Zea mays LOC100501384 MA3 domain-containing protein [A0A1D6LEN7]

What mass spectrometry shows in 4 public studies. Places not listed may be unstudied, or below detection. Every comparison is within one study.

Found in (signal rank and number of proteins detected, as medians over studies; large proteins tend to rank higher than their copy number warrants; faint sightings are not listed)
root  #680 of 1600 (4 studies, 390 to 870)
leaf  #770 of 1500 (1 study)

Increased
leaves of popcorn maize seedlings of the osmotic-sensitive inbred line 1877-3 | PEG osmotic stress vs control in sensitive line | 2.2× (n=3)